== Bordetella pertussis BP2068 Exported protein [Q7VWW8] ==

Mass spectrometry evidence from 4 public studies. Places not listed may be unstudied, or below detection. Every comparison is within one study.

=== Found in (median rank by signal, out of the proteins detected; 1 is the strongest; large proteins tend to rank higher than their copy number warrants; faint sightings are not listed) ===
• cultured cells	#280 of 1500 (4 studies, 150 to 650)

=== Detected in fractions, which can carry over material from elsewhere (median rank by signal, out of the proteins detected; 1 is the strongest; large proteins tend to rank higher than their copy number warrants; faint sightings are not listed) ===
• cultured cells, culture medium	#42 of 710 (1 study)

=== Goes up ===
• hfq deletion vs wild type, both in iron-depleted medium, in Bordetella pertussis Tohama I cultured in Steiner-Scholte medium: 1.9-fold (n=4)
• JN1 rplN 5'-UTR mutant vs wild type, in Bordetella pertussis Tohama I bacterial cells grown in Stainer-Scholte medium: 1.9-fold (n=3)
• JN1 rplN 5'-UTR mutant vs wild type, in TCA-precipitated culture supernatant of Bordetella pertussis Tohama I grown in Stainer-Scholte medium: 1.9-fold (n=3)

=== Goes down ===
• iron-depleted vs iron-replete medium, wild type, in Bordetella pertussis Tohama I cultured in Steiner-Scholte medium: 2.3-fold (n=4)
• iron-depleted vs iron-replete medium, hfq mutant, in Bordetella pertussis Tohama I cultured in Steiner-Scholte medium: 1.9-fold (n=4)